Anther cutin monomers in the maize enr1 enoyl-ACP reductase mutant versus wild type

Enoyl-ACP reductase carries out the last reduction in each two-carbon elongation cycle of plastid de novo fatty acid synthesis, which makes the C16 and C18 acyl chains. The enr1 mutant was recovered by EMS mutagenesis of inbred Zheng58 and is male sterile, with defects in the anther cuticle and pollen wall. Anthers of the mutant and of wild-type Zheng58 were collected at pollen maturity. Cutin monomers released by methanolysis were then compared by GC-MS.

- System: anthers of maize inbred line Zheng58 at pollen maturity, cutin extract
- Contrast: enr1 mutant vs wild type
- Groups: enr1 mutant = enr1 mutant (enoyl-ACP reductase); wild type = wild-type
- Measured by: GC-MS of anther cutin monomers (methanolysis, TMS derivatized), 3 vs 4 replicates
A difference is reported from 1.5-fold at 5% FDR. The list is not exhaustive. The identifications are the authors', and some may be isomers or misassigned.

Of 13 compounds compared, none was higher and 2 lower in “enr1 mutant” than in “wild type”.

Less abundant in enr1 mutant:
- Methyl linolenate | 29-fold, 3/3 agree, q=4e-05
- Methyl palmitate | 5.2-fold, 3/3 agree, q=0.006

Linolenate and palmitate fall. Palmitate is a direct product of plastid C16/C18 synthesis, which enoyl-ACP reductase supports, and linolenate is made from its C18 product by desaturation. The mutant came from chemical mutagenesis, so it may carry other background mutations besides enr1.